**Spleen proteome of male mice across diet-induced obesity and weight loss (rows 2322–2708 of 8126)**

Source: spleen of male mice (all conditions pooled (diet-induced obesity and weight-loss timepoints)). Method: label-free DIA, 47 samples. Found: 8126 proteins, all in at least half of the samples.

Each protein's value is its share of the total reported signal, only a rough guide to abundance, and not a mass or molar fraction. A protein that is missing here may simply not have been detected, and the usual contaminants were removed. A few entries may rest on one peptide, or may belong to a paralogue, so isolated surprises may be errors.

| Gene name | Description | Share (ppm) | Seen in |
| --- | --- | --- | --- |
| Nudt16l1 | Tudor-interacting repair regulator protein | 38 | 47/47 |
| Elmo2 | Engulfment and cell motility protein 2 | 38 | 47/47 |
| Rgs18 | Regulator of G-protein signaling 18 | 38 | 47/47 |
| Mta3 | Metastasis-associated protein MTA3 | 38 | 47/47 |
| Zmpste24 | CAAX prenyl protease 1 homolog | 38 | 47/47 |
| Nutf2 | Nuclear transport factor 2 | 38 | 47/47 |
| Exosc2 | Exosome complex component RRP4 | 38 | 47/47 |
| Celf1 | CUGBP Elav-like family member 1 | 38 | 47/47 |
| Gpr182 | G-protein coupled receptor 182 | 38 | 47/47 |
| Mapkapk2 | MAP kinase-activated protein kinase 2 | 38 | 47/47 |
| Sirt2 | NAD-dependent protein deacetylase sirtuin-2 | 38 | 47/47 |
| Camk1 | Calcium/calmodulin-dependent protein kinase type 1 | 38 | 47/47 |
| Pdhx | Pyruvate dehydrogenase protein X component, mitochondrial | 38 | 47/47 |
| Pnpo | Pyridoxine-5'-phosphate oxidase | 38 | 47/47 |
| Ankrd13a | Ankyrin repeat domain-containing protein 13A | 38 | 47/47 |
| Mccc1 | Methylcrotonoyl-CoA carboxylase subunit alpha, mitochondrial | 38 | 47/47 |
| Mybpc3 | Myosin-binding protein C, cardiac-type | 38 | 43/47 |
| Bag5 | BAG family molecular chaperone regulator 5 | 38 | 47/47 |
| Sec61a2 | Protein transport protein Sec61 subunit alpha isoform 2 | 38 | 36/47 |
| Ddx42 | ATP-dependent RNA helicase DDX42 | 38 | 47/47 |
| Rnf114 | E3 ubiquitin-protein ligase RNF114 | 38 | 47/47 |
| Gimap8 | GTPase IMAP family member 8 | 38 | 47/47 |
| Anapc4 | Anaphase-promoting complex subunit 4 | 38 | 47/47 |
| Nif3l1 | NIF3-like protein 1 | 38 | 47/47 |
| Ccar1 | Cell division cycle and apoptosis regulator protein 1 | 38 | 47/47 |
| Tmx4 | Thioredoxin-related transmembrane protein 4 | 38 | 47/47 |
| Ercc4 | DNA repair endonuclease XPF | 38 | 47/47 |
| Trappc3 | Trafficking protein particle complex subunit 3 | 38 | 47/47 |
| Lsm12 | Protein LSM12 | 38 | 47/47 |
| Rel | Proto-oncogene c-Rel | 38 | 47/47 |
| Pmpcb | Mitochondrial-processing peptidase subunit beta | 38 | 47/47 |
| Eln | Elastin | 38 | 47/47 |
| Ptpn2 | Tyrosine-protein phosphatase non-receptor type 2 | 38 | 47/47 |
| Emp3 | Epithelial membrane protein 3 | 38 | 47/47 |
| Hk2 | Hexokinase-2 | 38 | 47/47 |
| Casp6 | Caspase-6 | 38 | 47/47 |
| Psph | Phosphoserine phosphatase | 38 | 47/47 |
| Pacs1 | Phosphofurin acidic cluster sorting protein 1 | 38 | 47/47 |
| Mpst | 3-mercaptopyruvate sulfurtransferase | 38 | 47/47 |
| Mettl26 | Methyltransferase-like 26 | 38 | 47/47 |
| Sdcbp | Syntenin-1 | 38 | 47/47 |
| Jagn1 | Protein jagunal homolog 1 | 38 | 47/47 |
| Elp1 | Elongator complex protein 1 | 38 | 47/47 |
| Galns | N-acetylgalactosamine-6-sulfatase | 37 | 47/47 |
| Supt6h | Transcription elongation factor SPT6 | 37 | 47/47 |
| Hibch | 3-hydroxyisobutyryl-CoA hydrolase, mitochondrial | 37 | 47/47 |
| Bcam | Basal cell adhesion molecule | 37 | 47/47 |
| Sdr39u1 | Epimerase family protein SDR39U1 | 37 | 47/47 |
| Ppp1r8 | Nuclear inhibitor of protein phosphatase 1 | 37 | 47/47 |
| Itgam | Integrin alpha-M | 37 | 47/47 |
| Dtymk | Thymidylate kinase | 37 | 47/47 |
| Drg1 | Developmentally-regulated GTP-binding protein 1 | 37 | 47/47 |
| Mtx1 | Metaxin-1 | 37 | 47/47 |
| Hsdl2 | Hydroxysteroid dehydrogenase-like protein 2 | 37 | 47/47 |
| Fyb1 | FYN-binding protein 1 | 37 | 47/47 |
| Babam2 | BRISC and BRCA1-A complex member 2 | 37 | 47/47 |
| Fdps | Farnesyl pyrophosphate synthase | 37 | 47/47 |
| Pycr1 | Pyrroline-5-carboxylate reductase 1, mitochondrial | 37 | 47/47 |
| Sts | Steryl-sulfatase | 37 | 47/47 |
| Dock1 | Dedicator of cytokinesis protein 1 | 37 | 47/47 |
| Cyp4f3 | Cytochrome P450 4F3 | 37 | 47/47 |
| Timm44 | Mitochondrial import inner membrane translocase subunit TIM44 | 37 | 47/47 |
| Cpsf7 | Cleavage and polyadenylation specificity factor subunit 7 | 37 | 47/47 |
| P01630 | Ig kappa chain V-II region 7S34.1 | 37 | 47/47 |
| Myef2 | Myelin expression factor 2 | 37 | 47/47 |
| Atp5f1e | ATP synthase F(1) complex subunit epsilon, mitochondrial | 37 | 46/47 |
| Lama5 | Laminin subunit alpha-5 | 37 | 47/47 |
| Myo1d | Unconventional myosin-Id | 37 | 47/47 |
| Gsk3b | Glycogen synthase kinase-3 beta | 37 | 47/47 |
| Gimap1 | GTPase IMAP family member 1 | 37 | 47/47 |
| Spag9 | C-Jun-amino-terminal kinase-interacting protein 4 | 37 | 47/47 |
| Eea1 | Early endosome antigen 1 | 37 | 47/47 |
| Prps2 | Ribose-phosphate pyrophosphokinase 2 | 37 | 47/47 |
| Usp4 | Ubiquitin carboxyl-terminal hydrolase 4 | 37 | 47/47 |
| Mrps18c | Small ribosomal subunit protein bS18m | 37 | 47/47 |
| Ogfr | Opioid growth factor receptor | 37 | 47/47 |
| Map1lc3b | Microtubule-associated protein 1 light chain 3 beta | 37 | 47/47 |
| Nfkb2 | Nuclear factor NF-kappa-B p100 subunit | 37 | 47/47 |
| Ptk2 | Focal adhesion kinase 1 | 37 | 47/47 |
| Wdr77 | Methylosome protein WDR77 | 37 | 47/47 |
| Cwf19l1 | CWF19-like protein 1 | 37 | 47/47 |
| Ndufa8 | NADH dehydrogenase [ubiquinone] 1 alpha subcomplex subunit 8 | 37 | 47/47 |
| Map4k1 | Mitogen-activated protein kinase kinase kinase kinase 1 | 37 | 47/47 |
| Cyp20a1 | Cytochrome P450 20A1 | 37 | 47/47 |
| Vps39 | Vam6/Vps39-like protein | 37 | 47/47 |
| Erbin | Erbin | 37 | 47/47 |
| Nhlrc2 | NHL repeat-containing protein 2 | 37 | 47/47 |
| Naxd | ATP-dependent (S)-NAD(P)H-hydrate dehydratase | 37 | 47/47 |
| Mbd2 | Methyl-CpG-binding domain protein 2 | 37 | 47/47 |
| Atad1 | Outer mitochondrial transmembrane helix translocase | 36 | 47/47 |
| Sdhd | Succinate dehydrogenase [ubiquinone] cytochrome b small subunit, mitochondrial | 36 | 47/47 |
| Thoc1 | THO complex subunit 1 | 36 | 47/47 |
| Itga8 | Integrin alpha-8 | 36 | 47/47 |
| Gak | Cyclin-G-associated kinase | 36 | 47/47 |
| Isoc2a | Isochorismatase domain-containing protein 2A | 36 | 47/47 |
| Ncln | BOS complex subunit NCLN | 36 | 47/47 |
| Unc119b | Protein unc-119 homolog B | 36 | 47/47 |
| Stat6 | Signal transducer and transcription activator 6 | 36 | 47/47 |
| Ap1s2 | AP-1 complex subunit sigma-2 | 36 | 47/47 |
| Dhrs4 | Dehydrogenase/reductase SDR family member 4 | 36 | 47/47 |
| Prex1 | Phosphatidylinositol 3,4,5-trisphosphate-dependent Rac exchanger 1 protein | 36 | 47/47 |
| Gnpda2 | Glucosamine-6-phosphate deaminase 2 | 36 | 47/47 |
| Man2b2 | Epididymis-specific alpha-mannosidase | 36 | 47/47 |
| Selenof | Selenoprotein F | 36 | 47/47 |
| Rap2c | Ras-related protein Rap-2c | 36 | 47/47 |
| Mob4 | MOB-like protein phocein | 36 | 47/47 |
| Epb41l3 | Band 4.1-like protein 3 | 36 | 47/47 |
| Cox6a1 | Cytochrome c oxidase subunit 6A1, mitochondrial | 36 | 47/47 |
| P01643 | Ig kappa chain V-V region MOPC 173 | 36 | 47/47 |
| Bpnt1 | 3'(2'),5'-bisphosphate nucleotidase 1 | 36 | 47/47 |
| P01634 | Ig kappa chain V-V region MOPC 21 | 36 | 47/47 |
| Macroh2a2 | Core histone macro-H2A.2 | 36 | 47/47 |
| Lck | Proto-oncogene tyrosine-protein kinase LCK | 36 | 47/47 |
| Ptgr3 | Prostaglandin reductase-3 | 36 | 47/47 |
| Abi3 | ABI gene family member 3 | 36 | 47/47 |
| Fbxo22 | F-box only protein 22 | 36 | 47/47 |
| Ndufb4 | NADH dehydrogenase [ubiquinone] 1 beta subcomplex subunit 4 | 36 | 47/47 |
| Ube2l6 | Ubiquitin/ISG15-conjugating enzyme E2 L6 | 36 | 47/47 |
| Usp15 | Ubiquitin carboxyl-terminal hydrolase 15 | 36 | 47/47 |
| Akap8 | A-kinase anchor protein 8 | 36 | 47/47 |
| C1qc | Complement C1q subcomponent subunit C | 36 | 47/47 |
| Fcgrt | IgG receptor FcRn large subunit p51 | 36 | 47/47 |
| Cbx5 | Chromobox protein homolog 5 | 36 | 47/47 |
| Commd2 | COMM domain-containing protein 2 | 36 | 47/47 |
| Dbt | Lipoamide acyltransferase component of branched-chain alpha-keto acid dehydrogenase complex, mitochondrial | 36 | 47/47 |
| Smap | Small acidic protein | 36 | 47/47 |
| Ppcs | Phosphopantothenate--cysteine ligase | 36 | 47/47 |
| Cpsf3 | Cleavage and polyadenylation specificity factor subunit 3 | 36 | 47/47 |
| Mrto4 | mRNA turnover protein 4 homolog | 36 | 47/47 |
| Mtch1 | Mitochondrial carrier homolog 1 | 36 | 47/47 |
| Usp24 | Ubiquitin carboxyl-terminal hydrolase 24 | 36 | 47/47 |
| Rbp4 | Retinol-binding protein 4 | 36 | 47/47 |
| Ptgr1 | Prostaglandin reductase 1 | 36 | 47/47 |
| Slc12a7 | Solute carrier family 12 member 7 | 36 | 47/47 |
| Hemgn | Hemogen | 36 | 47/47 |
| Vamp7 | Vesicle-associated membrane protein 7 | 36 | 47/47 |
| Exoc4 | Exocyst complex component 4 | 36 | 47/47 |
| Abcb10 | ATP-binding cassette sub-family B member 10, mitochondrial | 36 | 47/47 |
| Thumpd3 | tRNA (guanine(6)-N(2))-methyltransferase THUMP3 | 36 | 47/47 |
| Nxf1 | Nuclear RNA export factor 1 | 35 | 47/47 |
| Trex1 | Three-prime repair exonuclease 1 | 35 | 47/47 |
| Steap3 | Metalloreductase STEAP3 | 35 | 47/47 |
| Rufy1 | RUN and FYVE domain-containing protein 1 | 35 | 47/47 |
| Dpp7 | Dipeptidyl peptidase 2 | 35 | 47/47 |
| Smarcd2 | SWI/SNF-related matrix-associated actin-dependent regulator of chromatin subfamily D member 2 | 35 | 47/47 |
| Atp13a1 | Endoplasmic reticulum transmembrane helix translocase | 35 | 47/47 |
| Zbp1 | Z-DNA-binding protein 1 | 35 | 47/47 |
| Lancl1 | Glutathione S-transferase LANCL1 | 35 | 47/47 |
| Atp6v1d | V-type proton ATPase subunit D | 35 | 47/47 |
| Dusp3 | Dual specificity protein phosphatase 3 | 35 | 47/47 |
| Hnrnpll | Heterogeneous nuclear ribonucleoprotein L-like | 35 | 47/47 |
| Nelfcd | Negative elongation factor D | 35 | 47/47 |
| Cdk1 | Cyclin-dependent kinase 1 | 35 | 47/47 |
| Stap1 | Signal-transducing adaptor protein 1 | 35 | 47/47 |
| Gstt3 | Glutathione S-transferase theta-3 | 35 | 47/47 |
| Pgrmc2 | Membrane-associated progesterone receptor component 2 | 35 | 47/47 |
| Col6a4 | Collagen alpha-4(VI) chain | 35 | 47/47 |
| Larp7 | La-related protein 7 | 35 | 47/47 |
| Wdr43 | WD repeat-containing protein 43 | 35 | 47/47 |
| Sympk | Symplekin | 35 | 47/47 |
| Nudt5 | ADP-sugar pyrophosphatase | 35 | 47/47 |
| Pfdn1 | Prefoldin subunit 1 | 35 | 47/47 |
| Cmtr1 | Cap-specific mRNA (nucleoside-2'-O-)-methyltransferase 1 | 35 | 47/47 |
| Chmp3 | Charged multivesicular body protein 3 | 35 | 47/47 |
| Rasgrp2 | RAS guanyl-releasing protein 2 | 35 | 47/47 |
| Sar1a | Small COPII coat GTPase SAR1A | 35 | 47/47 |
| Myh4 | Myosin-4 | 35 | 47/47 |
| Gss | Glutathione synthetase | 35 | 47/47 |
| Sqstm1 | Sequestosome-1 | 35 | 47/47 |
| Cela3b | Chymotrypsin-like elastase family member 3B | 35 | 47/47 |
| Nup35 | Nucleoporin NUP35 | 35 | 47/47 |
| Smc4 | Structural maintenance of chromosomes protein 4 | 35 | 47/47 |
| Kti12 | Protein KTI12 homolog | 35 | 47/47 |
| Ptgis | Prostacyclin synthase | 35 | 47/47 |
| Pold1 | DNA polymerase delta catalytic subunit | 35 | 47/47 |
| Nek9 | Serine/threonine-protein kinase Nek9 | 35 | 47/47 |
| Nfyb | Nuclear transcription factor Y subunit beta | 35 | 47/47 |
| Cdk5rap3 | CDK5 regulatory subunit-associated protein 3 | 35 | 47/47 |
| Sf3a2 | Splicing factor 3A subunit 2 | 35 | 47/47 |
| Mob3a | MOB kinase activator 3A | 35 | 47/47 |
| Rheb | GTP-binding protein Rheb | 35 | 47/47 |
| Dok3 | Docking protein 3 | 35 | 47/47 |
| Mgll | Monoglyceride lipase | 35 | 47/47 |
| Limk2 | LIM domain kinase 2 | 35 | 47/47 |
| Tmco1 | Calcium load-activated calcium channel | 35 | 47/47 |
| Trir | Telomerase RNA component interacting RNase | 35 | 47/47 |
| Nit1 | Deaminated glutathione amidase | 35 | 47/47 |
| Map2k6 | Dual specificity mitogen-activated protein kinase kinase 6 | 35 | 47/47 |
| Ptrh2 | Peptidyl-tRNA hydrolase 2, mitochondrial | 35 | 47/47 |
| Stk26 | Serine/threonine-protein kinase 26 | 35 | 47/47 |
| Exosc3 | Exosome complex component RRP40 | 35 | 47/47 |
| Ppp2r5a | Serine/threonine-protein phosphatase 2A 56 kDa regulatory subunit alpha isoform | 35 | 47/47 |
| Chp1 | Calcineurin B homologous protein 1 | 35 | 47/47 |
| Abr | Active breakpoint cluster region-related protein | 35 | 47/47 |
| Eny2 | Transcription and mRNA export factor ENY2 | 34 | 47/47 |
| Sh3pxd2a | SH3 and PX domain-containing protein 2A | 34 | 47/47 |
| Smurf1 | E3 ubiquitin-protein ligase SMURF1 | 34 | 47/47 |
| Tsg101 | Tumor susceptibility gene 101 protein | 34 | 47/47 |
| Lactb2 | Endoribonuclease LACTB2 | 34 | 47/47 |
| Exosc9 | Exosome complex component RRP45 | 34 | 47/47 |
| Kras | GTPase KRas | 34 | 47/47 |
| Dnaja3 | DnaJ homolog subfamily A member 3, mitochondrial | 34 | 47/47 |
| Ralb | Ras-related protein Ral-B | 34 | 47/47 |
| Mcu | Calcium uniporter protein, mitochondrial | 34 | 47/47 |
| Unc13d | Protein unc-13 homolog D | 34 | 47/47 |
| Glis3 | Zinc finger protein GLIS3 | 34 | 32/47 |
| Recql5 | ATP-dependent DNA helicase Q5 | 34 | 47/47 |
| Cyb5r1 | NADH-cytochrome b5 reductase 1 | 34 | 47/47 |
| Nup133 | Nuclear pore complex protein Nup133 | 34 | 47/47 |
| Ldah | Lipid droplet-associated hydrolase | 34 | 47/47 |
| Vamp2 | Vesicle-associated membrane protein 2 | 34 | 47/47 |
| Smarca2 | SWI/SNF-related matrix-associated actin-dependent regulator of chromatin subfamily A member 2 | 34 | 47/47 |
| Atp8a1 | Phospholipid-transporting ATPase IA | 34 | 47/47 |
| Arap1 | Arf-GAP with Rho-GAP domain, ANK repeat and PH domain-containing protein 1 | 34 | 47/47 |
| Isg20 | Interferon-stimulated gene 20 kDa protein | 34 | 47/47 |
| Tmem30a | Cell cycle control protein 50A | 34 | 47/47 |
| Cfap20 | Cilia- and flagella-associated protein 20 | 34 | 47/47 |
| Nrm | Nurim | 34 | 47/47 |
| Pin1 | Peptidyl-prolyl cis-trans isomerase NIMA-interacting 1 | 34 | 47/47 |
| Smc2 | Structural maintenance of chromosomes protein 2 | 34 | 47/47 |
| Slc25a20 | Mitochondrial carnitine/acylcarnitine carrier protein | 34 | 47/47 |
| Arl2 | ADP-ribosylation factor-like protein 2 | 34 | 47/47 |
| Pes1 | Pescadillo homolog | 34 | 47/47 |
| Mien1 | Migration and invasion enhancer 1 | 34 | 47/47 |
| Cul5 | Cullin-5 | 34 | 47/47 |
| Dock11 | Dedicator of cytokinesis protein 11 | 34 | 47/47 |
| Ctnnd1 | Catenin delta-1 | 34 | 47/47 |
| Ripk3 | Receptor-interacting serine/threonine-protein kinase 3 | 34 | 47/47 |
| Ppm1b | Protein phosphatase 1B | 34 | 47/47 |
| Rbm17 | Splicing factor 45 | 34 | 47/47 |
| Drg2 | Developmentally-regulated GTP-binding protein 2 | 34 | 47/47 |
| Abcd1 | ATP-binding cassette sub-family D member 1 | 34 | 47/47 |
| Cryz | Quinone oxidoreductase | 33 | 47/47 |
| Pds5a | Sister chromatid cohesion protein PDS5 homolog A | 33 | 47/47 |
| Stk17b | Serine/threonine-protein kinase 17B | 33 | 47/47 |
| Cdkn2aip | CDKN2A-interacting protein | 33 | 47/47 |
| Gtf2a1 | Transcription initiation factor IIA subunit 1 | 33 | 47/47 |
| Ddx47 | Probable ATP-dependent RNA helicase DDX47 | 33 | 47/47 |
| Ccdc22 | Coiled-coil domain-containing protein 22 | 33 | 47/47 |
| Ppp6r3 | Serine/threonine-protein phosphatase 6 regulatory subunit 3 | 33 | 47/47 |
| Vbp1 | Prefoldin subunit 3 | 33 | 47/47 |
| Ighv1-62-3/Ighv1-72 | Ig heavy chain V region 1-62-3 | 33 | 47/47 |
| Agps | Alkyldihydroxyacetonephosphate synthase, peroxisomal | 33 | 47/47 |
| Tm9sf3 | Transmembrane 9 superfamily member 3 | 33 | 47/47 |
| Rasal3 | RAS protein activator like-3 | 33 | 47/47 |
| Brd4 | Bromodomain-containing protein 4 | 33 | 47/47 |
| Ube2o | (E3-independent) E2 ubiquitin-conjugating enzyme UBE2O | 33 | 47/47 |
| Prkd2 | Serine/threonine-protein kinase D2 | 33 | 47/47 |
| Col5a1 | Collagen alpha-1(V) chain | 33 | 47/47 |
| Tbc1d20 | TBC1 domain family member 20 | 33 | 47/47 |
| Ogn | Mimecan | 33 | 47/47 |
| Nelfb | Negative elongation factor B | 33 | 47/47 |
| Prp4k | Serine/threonine-protein kinase PRP4 homolog | 33 | 47/47 |
| Araf | Serine/threonine-protein kinase A-Raf | 33 | 47/47 |
| Hs1bp3 | HCLS1-binding protein 3 | 33 | 47/47 |
| Fn3krp | Ketosamine-3-kinase | 33 | 47/47 |
| Abhd16a | Phosphatidylserine lipase ABHD16A | 33 | 47/47 |
| Atm | Serine-protein kinase ATM | 33 | 47/47 |
| Gga1 | ADP-ribosylation factor-binding protein GGA1 | 33 | 47/47 |
| Tbcd | Tubulin-specific chaperone D | 33 | 47/47 |
| Gzma | Granzyme A | 33 | 47/47 |
| Rfc5 | Replication factor C subunit 5 | 33 | 47/47 |
| Kbtbd11 | Kelch repeat and BTB domain-containing protein 11 | 33 | 47/47 |
| Timm17b | Mitochondrial import inner membrane translocase subunit Tim17-B | 33 | 47/47 |
| Nup160 | Nuclear pore complex protein Nup160 | 33 | 47/47 |
| Otulin | Ubiquitin thioesterase otulin | 33 | 47/47 |
| Cmtm6 | CKLF-like MARVEL transmembrane domain-containing protein 6 | 33 | 47/47 |
| P84750 | Ig kappa chain V region Mem5 | 33 | 46/47 |
| Rfc4 | Replication factor C subunit 4 | 33 | 47/47 |
| Sart1 | U4/U6.U5 tri-snRNP-associated protein 1 | 33 | 47/47 |
| Itpr1 | Inositol 1,4,5-trisphosphate-gated calcium channel ITPR1 | 33 | 47/47 |
| Aarsd1 | Alanyl-tRNA editing protein Aarsd1 | 33 | 47/47 |
| Nbr1 | Next to BRCA1 gene 1 protein | 33 | 47/47 |
| Cox7b | Cytochrome c oxidase subunit 7B, mitochondrial | 33 | 47/47 |
| Gatad2a | Transcriptional repressor p66 alpha | 33 | 47/47 |
| Arfgap2 | ADP-ribosylation factor GTPase-activating protein 2 | 33 | 47/47 |
| Gyg1 | Glycogenin-1 | 33 | 47/47 |
| Carm1 | Histone-arginine methyltransferase CARM1 | 33 | 47/47 |
| Arhgap30 | Rho GTPase-activating protein 30 | 33 | 47/47 |
| Tlr9 | Toll-like receptor 9 | 33 | 47/47 |
| Cnot9 | CCR4-NOT transcription complex subunit 9 | 33 | 47/47 |
| Eml3 | Echinoderm microtubule-associated protein-like 3 | 33 | 47/47 |
| Naa10 | N-alpha-acetyltransferase 10 | 33 | 47/47 |
| Atp6v0a1 | V-type proton ATPase 116 kDa subunit a 1 | 33 | 47/47 |
| Rbms1 | RNA-binding motif, single-stranded-interacting protein 1 | 33 | 47/47 |
| Ano6 | Anoctamin-6 | 33 | 47/47 |
| Bdh1 | D-beta-hydroxybutyrate dehydrogenase, mitochondrial | 33 | 47/47 |
| Amdhd2 | N-acetylglucosamine-6-phosphate deacetylase | 32 | 47/47 |
| Vwa1 | von Willebrand factor A domain-containing protein 1 | 32 | 47/47 |
| Dag1 | Dystroglycan 1 | 32 | 47/47 |
| Vps28 | Vacuolar protein sorting-associated protein 28 homolog | 32 | 47/47 |
| Fcrla | Fc receptor-like A | 32 | 47/47 |
| Zbtb8os | Protein archease | 32 | 47/47 |
| Hint2 | Adenosine 5'-monophosphoramidase HINT2 | 32 | 47/47 |
| Trip12 | E3 ubiquitin-protein ligase TRIP12 | 32 | 47/47 |
| Nadk | NAD kinase | 32 | 47/47 |
| Shtn1 | Shootin-1 | 32 | 47/47 |
| Nfu1 | NFU1 iron-sulfur cluster scaffold homolog, mitochondrial | 32 | 47/47 |
| Sec63 | Translocation protein SEC63 homolog | 32 | 47/47 |
| Pls1 | Plastin-1 | 32 | 47/47 |
| Cdkn1b | Cyclin-dependent kinase inhibitor 1B | 32 | 47/47 |
| Pls3 | Plastin-3 | 32 | 47/47 |
| Exoc8 | Exocyst complex component 8 | 32 | 47/47 |
| Plg | Plasminogen | 32 | 47/47 |
| Cmbl | Carboxymethylenebutenolidase homolog | 32 | 47/47 |
| Slc25a10 | Mitochondrial dicarboxylate carrier | 32 | 47/47 |
| Cygb | Cytoglobin | 32 | 47/47 |
| Fxr2 | RNA-binding protein FXR2 | 32 | 47/47 |
| Stk38 | Serine/threonine-protein kinase 38 | 32 | 47/47 |
| Mertk | Tyrosine-protein kinase Mer | 32 | 47/47 |
| Rdh11 | Retinol dehydrogenase 11 | 32 | 47/47 |
| Tmem258 | Dolichyl-diphosphooligosaccharide--protein glycosyltransferase subunit TMEM258 | 32 | 47/47 |
| Dtx3l | E3 ubiquitin-protein ligase DTX3L | 32 | 47/47 |
| Lrch4 | Leucine-rich repeat and calponin homology domain-containing protein 4 | 32 | 47/47 |
| Nqo1 | NAD(P)H dehydrogenase [quinone] 1 | 32 | 47/47 |
| Lrp1 | Prolow-density lipoprotein receptor-related protein 1 | 32 | 47/47 |
| Trappc5 | Trafficking protein particle complex subunit 5 | 32 | 47/47 |
| Map1a | Microtubule-associated protein 1A | 32 | 47/47 |
| Otulinl | Inactive ubiquitin thioesterase OTULINL | 32 | 47/47 |
| Abcb7 | Iron-sulfur clusters transporter ABCB7, mitochondrial | 32 | 47/47 |
| Klc1 | Kinesin light chain 1 | 32 | 47/47 |
| P2rx4 | P2X purinoceptor 4 | 32 | 47/47 |
| Trim26 | Tripartite motif-containing protein 26 | 32 | 47/47 |
| Bcl2l13 | Bcl-2-like protein 13 | 32 | 47/47 |
| Adh1 | Alcohol dehydrogenase 1 | 32 | 47/47 |
| Adprs | ADP-ribosylhydrolase ARH3 | 32 | 47/47 |
| Ifit2 | Interferon-induced protein with tetratricopeptide repeats 2 | 32 | 47/47 |
| Cdk11b | Cyclin-dependent kinase 11B | 32 | 47/47 |
| Dcxr | L-xylulose reductase | 32 | 47/47 |
| Itih2 | Inter-alpha-trypsin inhibitor heavy chain H2 | 32 | 47/47 |
| Mki67 | Proliferation marker protein Ki-67 | 32 | 47/47 |
| Prkacb | cAMP-dependent protein kinase catalytic subunit beta | 32 | 47/47 |
| P01648 | Ig kappa chain V-V region HP 91A3 | 32 | 47/47 |
| Srp19 | Signal recognition particle 19 kDa protein | 32 | 47/47 |
| Exosc6 | Exosome complex component MTR3 | 32 | 47/47 |
| Gimap5 | GTPase IMAP family member 5 | 32 | 47/47 |
| Lamtor3 | Ragulator complex protein LAMTOR3 | 32 | 47/47 |
| Gsta4 | Glutathione S-transferase A4 | 32 | 47/47 |
| Pycr3 | Pyrroline-5-carboxylate reductase 3 | 32 | 47/47 |
| Sel1l | Protein sel-1 homolog 1 | 32 | 47/47 |
| Pum3 | Pumilio homolog 3 | 31 | 47/47 |
| Agfg1 | Arf-GAP domain and FG repeat-containing protein 1 | 31 | 47/47 |
| Thoc2 | THO complex subunit 2 | 31 | 47/47 |
| Sort1 | Sortilin | 31 | 47/47 |
| Grk6 | G protein-coupled receptor kinase 6 | 31 | 47/47 |
| Abcg2 | Broad substrate specificity ATP-binding cassette transporter ABCG2 | 31 | 47/47 |
| Ckap5 | Cytoskeleton-associated protein 5 | 31 | 47/47 |
| Commd3 | COMM domain-containing protein 3 | 31 | 47/47 |
| mt-Nd2 | NADH-ubiquinone oxidoreductase chain 2 | 31 | 47/47 |
| Txnrd2 | Thioredoxin reductase 2, mitochondrial | 31 | 47/47 |
| Cc2d1b | Coiled-coil and C2 domain-containing protein 1B | 31 | 47/47 |
| Ufl1 | E3 UFM1-protein ligase 1 | 31 | 47/47 |
| Hip1r | Huntingtin-interacting protein 1-related protein | 31 | 47/47 |
| Pigs | GPI-anchor transamidase component PIGS | 31 | 47/47 |
| Cd63 | CD63 antigen | 31 | 47/47 |
| Naa50 | N-alpha-acetyltransferase 50 | 31 | 47/47 |
| Cstf2 | Cleavage stimulation factor subunit 2 | 31 | 47/47 |
| Gtf2f1 | General transcription factor IIF subunit 1 | 31 | 47/47 |
| Entpd2 | Ectonucleoside triphosphate diphosphohydrolase 2 | 31 | 47/47 |
| Sfxn2 | Sideroflexin-2 | 31 | 47/47 |
| Gtf2a2 | Transcription initiation factor IIA subunit 2 | 31 | 47/47 |
| Nop16 | Nucleolar protein 16 | 31 | 47/47 |
| Trim65 | E3 ubiquitin-protein ligase TRIM65 | 31 | 47/47 |
| Ethe1 | Persulfide dioxygenase ETHE1, mitochondrial | 31 | 47/47 |
| Ppp4c | Serine/threonine-protein phosphatase 4 catalytic subunit | 31 | 47/47 |
| Tom1 | Target of Myb1 membrane trafficking protein | 31 | 47/47 |
| Plch1 | 1-phosphatidylinositol 4,5-bisphosphate phosphodiesterase eta-1 | 31 | 42/47 |
| Pigk | GPI-anchor transamidase | 31 | 47/47 |
| Cbfb | Core-binding factor subunit beta | 31 | 47/47 |
| Iws1 | Protein IWS1 homolog | 31 | 47/47 |
| Gorasp2 | Golgi reassembly-stacking protein 2 | 31 | 47/47 |
| Txlna | Alpha-taxilin | 31 | 47/47 |
| Kdm1a | Lysine-specific histone demethylase 1A | 31 | 47/47 |
| Crat | Carnitine O-acetyltransferase | 31 | 47/47 |
| Slk | STE20-like serine/threonine-protein kinase | 31 | 47/47 |
| Senp8 | Sentrin-specific protease 8 | 31 | 36/47 |
| H3-3a | Histone H3.3 | 31 | 45/47 |
| Ube2z | Ubiquitin-conjugating enzyme E2 Z | 31 | 47/47 |
| Hvcn1 | Voltage-gated hydrogen channel 1 | 31 | 47/47 |
| Ddx18 | ATP-dependent RNA helicase DDX18 | 31 | 47/47 |
| Mpi | Mannose-6-phosphate isomerase | 31 | 47/47 |
| Xpo5 | Exportin-5 | 31 | 47/47 |
| Evi2b | Protein EVI2B | 31 | 47/47 |
| Ttpal | Alpha-tocopherol transfer protein-like | 30 | 47/47 |
| Mycbp | c-Myc-binding protein | 30 | 47/47 |
| Agpat3 | 1-acyl-sn-glycerol-3-phosphate acyltransferase gamma | 30 | 47/47 |
| Ap1g2 | AP-1 complex subunit gamma-like 2 | 30 | 47/47 |